== CL 40:6_40:8 ==

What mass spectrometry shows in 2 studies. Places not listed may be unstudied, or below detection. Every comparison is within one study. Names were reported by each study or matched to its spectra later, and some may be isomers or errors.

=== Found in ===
skeletal muscle (Mus musculus): 1 study

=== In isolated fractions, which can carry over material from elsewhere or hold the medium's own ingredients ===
heart, mitochondria (Mus musculus): 1 study

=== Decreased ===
Fads2 knockout vs wild type [skeletal muscle of 8-10 week old male C57BL/6J mice]: 1.9× (n=3)